# ZEAMMB73_Zm00001d022469 – Putative histone-arginine methyltransferase 1.4, Zea mays

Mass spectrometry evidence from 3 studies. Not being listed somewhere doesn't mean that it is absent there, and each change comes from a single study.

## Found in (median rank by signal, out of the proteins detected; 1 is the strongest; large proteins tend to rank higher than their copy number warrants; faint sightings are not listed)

  embryo; rank 560 of 1700 (1 study)
  leaf; rank 1100 of 1700 (1 study)
  root; rank 2200 of 5200 (1 study)

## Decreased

  callus induced in culture from immature zygotic embryos of maize Tuxpeño VS-535 vs immature zygotic embryos of maize Tuxpeño VS-535; callus induced from immature embryo (one month) vs immature embryo: 2.9-fold (n=3)